AAP19-2, AP-1 complex subunit sigma-2, Arabidopsis thaliana

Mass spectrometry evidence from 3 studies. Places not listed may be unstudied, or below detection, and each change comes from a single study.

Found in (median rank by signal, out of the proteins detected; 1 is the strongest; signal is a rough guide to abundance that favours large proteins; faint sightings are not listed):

- cultured cells  rank 2100 of 3500 (1 study)
- leaf epidermis (Arabidopsis thaliana with Fusarium graminearum)  rank 2400 of 3600 (1 study)

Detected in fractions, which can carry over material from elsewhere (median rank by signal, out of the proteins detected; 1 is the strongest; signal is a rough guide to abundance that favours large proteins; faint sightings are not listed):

- cultured cells, clathrin-coated vesicles  rank 760 of 3400 (1 study)

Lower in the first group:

- Arabidopsis thaliana suspension cell cultures; phosphate vs phosphite: 1.6× (n=4)